HDHD2, Uncharacterized protein in Cavia porcellus [A0A286XIX3]

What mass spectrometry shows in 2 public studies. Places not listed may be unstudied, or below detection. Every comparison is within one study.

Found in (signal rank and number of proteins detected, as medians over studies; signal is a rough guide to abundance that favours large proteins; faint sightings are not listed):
- retina [no. 1300 of 6600 (1 study)]
- choroid [no. 1900 of 6700 (1 study)]
- cochlea [no. 900 of 1300 (1 study)]
- sclera [no. 3200 of 6100 (1 study)]